TSPO (Translocator protein homolog), Arabidopsis thaliana [O82245]

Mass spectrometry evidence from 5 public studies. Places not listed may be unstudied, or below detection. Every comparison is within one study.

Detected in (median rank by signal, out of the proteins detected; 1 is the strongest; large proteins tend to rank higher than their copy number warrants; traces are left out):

- seed — #400 of 4400 (2 studies, 150 to 640)
- dry seed — #370 of 2800 (1 study)
- leaf epidermis — #2400 of 3700 (1 study)

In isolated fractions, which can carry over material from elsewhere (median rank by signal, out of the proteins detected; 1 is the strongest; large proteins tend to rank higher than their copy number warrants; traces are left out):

- seed, polysomes — #330 of 6400 (1 study)
- seed, monosomes — #620 of 6300 (1 study)

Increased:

- Cvi-0 vs Col-0, imbibed seeds, monosomal fraction — seeds of Arabidopsis thaliana accession Cvi-0 vs seeds of Arabidopsis thaliana accession Col-0 — 20x (n=3)
- Cvi-0 vs Col-0, imbibed seeds, polysomal fraction — seeds of Arabidopsis thaliana accession Cvi-0 vs seeds of Arabidopsis thaliana accession Col-0 — 14x (n=3)

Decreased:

- imbibed (48 h) vs after-ripened seeds, monosomal fraction — seeds of Arabidopsis thaliana accession Col-0 — 13x (n=3)